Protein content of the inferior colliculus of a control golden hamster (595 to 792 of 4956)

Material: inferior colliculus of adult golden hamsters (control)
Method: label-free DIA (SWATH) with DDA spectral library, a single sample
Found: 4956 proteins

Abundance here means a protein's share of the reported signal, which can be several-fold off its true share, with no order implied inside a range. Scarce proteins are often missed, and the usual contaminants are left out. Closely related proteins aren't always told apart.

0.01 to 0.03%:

| gene or accession | name |
| --- | --- |
| A0A1U7Q957 |  |
| A0A1U7QB61 |  |
| A0A1U7QGY2 |  |
| A0A1U7QIJ5 |  |
| A0A1U7QL22 |  |
| A0A1U7QMP4 |  |
| A0A1U7QQ48 |  |
| A0A1U7QQL2 |  |
| A0A1U7QTX3 |  |
| A0A1U7R659 |  |
| A0A1U7REP0 |  |
| A0A1U7RIX6 |  |
| A0A1U8BTZ3 |  |
| A0A1U8C353 |  |
| A0A1U8C3Q7 |  |
| A0A1U8C662 |  |
| A0A1U8D127 |  |
| A0A3Q0CFD5 |  |
| A0A3Q0CFI6 |  |
| A0A3Q0CHP1 |  |
| A0A3Q0CIG2 |  |
| A0A3Q0CIQ6 |  |
| A0A3Q0CJ20 |  |
| A0A3Q0CJU3 |  |
| A0A3Q0CLR6 |  |
| A0A3Q0CPK0 |  |
| A0A3Q0CQG7 |  |
| A0A3Q0CR59 |  |
| A0A3Q0CRV7 |  |
| A0A3Q0CS56 |  |
| A0A3Q0CST2 |  |
| A0A3Q0CTL9 |  |
| A0A3Q0CVQ1 |  |
| A0A3Q0CVT5 |  |
| A0A3Q0CXS8 |  |
| A0A3Q0CYZ3 |  |
| A0A3Q0D0N9 |  |
| A0A3Q0D3D1 |  |
| A0A3Q0D4N8 |  |
| A0A3Q0D4P2 |  |
| A0A3Q0D4X8 |  |
| A0A3Q0D5V9 |  |
| A0A3Q0D6Z8 |  |
| A0A3Q0D7C2 |  |
| A0A3Q0D7D7 |  |
| A0A3Q0D861 |  |
| A0A3Q0D8D4 |  |
| A0A3Q0D951 |  |
| A0A3Q0D969 |  |
| A0A3Q0DBU1 |  |
| A0A3Q0DBW7 |  |
| Acadvl | Very long-chain specific acyl-CoA dehydrogenase, mitochondrial |
| Aco1 | Cytoplasmic aconitate hydratase |
| Acsbg1 | Long-chain-fatty-acid--CoA ligase ACSBG1 |
| Actr1b | Beta-centractin |
| Adam22 | Disintegrin and metalloproteinase domain-containing protein 22 isoform X17 |
| Agk | Acylglycerol kinase, mitochondrial |
| Agl | Glycogen debranching enzyme |
| Ahsa1 | Activator of 90 kDa heat shock protein ATPase homolog 1 |
| Aldh1b1 | aldehyde dehydrogenase (NAD(+)) |
| Anp32a | Acidic leucine-rich nuclear phosphoprotein 32 family member |
| Atic | Bifunctional purine biosynthesis protein ATIC |
| Atp2b3 | Calcium-transporting ATPase |
| ATP6 | ATP synthase subunit a |
| Atp8a1 | Phospholipid-transporting ATPase |
| Blvrb | Flavin reductase (NADPH) |
| Bsg | Basigin |
| Cap1 | Adenylyl cyclase-associated protein |
| Capzb | F-actin-capping protein subunit beta |
| Cd81 | Tetraspanin |
| Cnrip1 | CB1 cannabinoid receptor-interacting protein 1 |
| Cops2 | COP9 signalosome complex subunit 2 |
| Cops8 | COP9 signalosome complex subunit 8 |
| Cpne6 | Copine-6 |
| Crk | Adapter molecule crk |
| Ctnna2 | Catenin alpha-2 |
| Dbn1 | Drebrin |
| Ddx39b | RNA helicase |
| Dhodh | Dihydroorotate dehydrogenase (quinone), mitochondrial |
| Dhx9 | ATP-dependent RNA helicase A |
| Dnajc6 | Tyrosine-protein phosphatase auxilin isoform X3 |
| Eif4a2 | RNA helicase |
| Enpp6 | Glycerophosphocholine cholinephosphodiesterase ENPP6 |
| Fgb | Fibrinogen beta chain |
| Gk | glycerol kinase |
| Gnaz | Guanine nucleotide-binding protein G(z) subunit alpha |
| Gpm6b | Neuronal membrane glycoprotein M6-b isoform X1 |
| Hnrnpc | Heterogeneous nuclear ribonucleoproteins C1/C2 isoform X4 |
| Hnrnpl | Heterogeneous nuclear ribonucleoprotein L isoform X2 |
| Hnrnpul2 | Heterogeneous nuclear ribonucleoprotein U-like protein 2 |
| Huwe1 | E3 ubiquitin-protein ligase HUWE1 |
| Hyou1 | Hypoxia up-regulated protein 1 |
| Iars1 | Isoleucine--tRNA ligase, cytoplasmic |
| Kif2a | Kinesin-like protein |
| Lamb2 | Laminin subunit beta-2 |
| Lamc1 | Laminin subunit gamma-1 |
| Lgi1 | Leucine-rich glioma-inactivated protein 1 |
| LOC101823366 | von Willebrand factor A domain-containing protein 5A |
| LOC101826074 | Chronophin |
| LOC101826984 | Glycolipid transfer protein |
| LOC101827473 | Histone H1.0 |
| LOC101841355 | OX-2 membrane glycoprotein isoform X2 |
| LOC101841383 | 60S ribosomal protein L7a |
| LOC101841714 | Cytochrome b-c1 complex subunit 6 |
| LOC101843868 | Glutathione S-transferase |
| Lta4h | Leukotriene A(4) hydrolase |
| Maoa | Amine oxidase |
| Map2k1 | Dual specificity mitogen-activated protein kinase kinase 1 |
| Mapre2 | Microtubule-associated protein RP/EB family member 2 |
| Marcks | Myristoylated alanine-rich C-kinase substrate |
| Mpc2 | Mitochondrial pyruvate carrier |
| Mtch2 | Mitochondrial carrier homolog 2 |
| Myl6 | Myosin light polypeptide 6 isoform X2 |
| Ncald | Neurocalcin-delta |
| Ndufb11 | NADH dehydrogenase [ubiquinone] 1 beta subcomplex subunit 11, mitochondrial |
| Necap1 | Adaptin ear-binding coat-associated protein 1 |
| Nid1 | Nidogen-1 |
| Padi2 | Protein-arginine deiminase |
| Palm | Paralemmin-1 |
| Pcbp1 | Poly(RC)-binding protein 1 |
| Pccb | Propionyl-CoA carboxylase beta chain, mitochondrial |
| Pcp4 | Calmodulin regulator protein PCP4 |
| Pgm1 | Phosphoglucomutase-1 |
| Pls3 | Plastin-3 |
| Ppib | Peptidyl-prolyl cis-trans isomerase |
| Ppp2r2a | Serine/threonine-protein phosphatase 2A 55 kDa regulatory subunit B |
| Ppp5c | Serine/threonine-protein phosphatase |
| Prxl2a | Peroxiredoxin-like 2A |
| Psma3 | Proteasome subunit alpha type-3 isoform X2 |
| Psma4 | Proteasome subunit alpha type |
| Psma5 | Proteasome subunit alpha type |
| Psmb3 | Proteasome subunit beta |
| Psmb4 | Proteasome subunit beta |
| Psmc3 | 26S proteasome regulatory subunit 6A |
| Ptges3 | Prostaglandin E synthase 3 |
| Rhog | Rho-related GTP-binding protein RhoG |
| Rpl12 | Large ribosomal subunit protein uL11 |
| Rpl18 | 60S ribosomal protein L18 |
| Rpn1 | Dolichyl-diphosphooligosaccharide--protein glycosyltransferase subunit 1 |
| Rps10 | Small ribosomal subunit protein eS10 |
| Rps12 | 40S ribosomal protein S12 |
| Rps13 | Small ribosomal subunit protein uS15 |
| Rps16 | Small ribosomal subunit protein uS9 |
| Rps25 | 40S ribosomal protein S25 |
| Rps3a | Small ribosomal subunit protein eS1 |
| Rps9 | Small ribosomal subunit protein uS4 |
| Sdhb | Succinate dehydrogenase [ubiquinone] iron-sulfur subunit, mitochondrial |
| Septin11 | Septin |
| Sfpq | Splicing factor, proline- and glutamine-rich isoform X1 |
| Shmt2 | Serine hydroxymethyltransferase |
| Skp1 | S-phase kinase-associated protein 1 |
| Slc25a13 | Electrogenic aspartate/glutamate antiporter SLC25A13, mitochondrial |
| Slc2a1 | Solute carrier family 2, facilitated glucose transporter member 1 |
| Slc32a1 | Vesicular inhibitory amino acid transporter |
| Src | Tyrosine-protein kinase |
| Sri | Sorcin isoform X2 |
| Srsf3 | Serine/arginine-rich splicing factor 3 |
| Stx12 | Syntaxin-12 |
| Tln1 | Talin-1 |
| Trim28 | Transcription intermediary factor 1-beta |
| Ube2l3 | E2 ubiquitin-conjugating enzyme |
| Ugp2 | UTP--glucose-1-phosphate uridylyltransferase |
| Vamp1 | Vesicle-associated membrane protein 1 isoform X4 |
| Vars1 | Valine--tRNA ligase |
| Vcl | Vinculin |

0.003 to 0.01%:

| id | description |
| --- | --- |
| A0A1U7Q9X0 |  |
| A0A1U8BXE1 |  |
| A0A1U8CS20 |  |
| A0A3Q0CF00 |  |
| A0A3Q0CQJ9 |  |
| A0A3Q0CSY2 |  |
| A0A3Q0CT51 |  |
| A0A3Q0CWT0 |  |
| A0A3Q0DFY0 |  |
| Aldh4a1 | Multifunctional fusion protein |
| Cat | Catalase |
| Cltb | Clathrin light chain |
| Coro1c | Coronin |
| CUNH14orf2 | 6.8 kDa mitochondrial proteolipid |
| cytb | Cytochrome b |
| Fkbp4 | peptidylprolyl isomerase |
| Kif21a | Kinesin-like protein KIF21A |
| LOC101832397 | Glycerol-3-phosphate phosphatase |
| LOC101838491 | Ribosomal protein L15 |
| ND4 | NADH-ubiquinone oxidoreductase chain 4 |
| Pabpc1 | Polyadenylate-binding protein |
| Pafah1b3 | Platelet-activating factor acetylhydrolase IB subunit alpha1 |
| Pcyox1 | Prenylcysteine oxidase 1 |
| Pfdn5 | Prefoldin subunit 5 |
| Pfkl | ATP-dependent 6-phosphofructokinase |
| Rab1b | small monomeric GTPase |
| Rpl14 | Large ribosomal subunit protein eL14 |
| Septin4 | Septin |
| Slc27a1 | long-chain-fatty-acid--CoA ligase |
| Spata5 | ATPase family gene 2 protein homolog A |
| Tom1l2 | TOM1-like protein 2 isoform X3 |
| Ubqln2 | Ubiquilin-2 |
| Vps45 | Vacuolar protein sorting-associated protein 45 |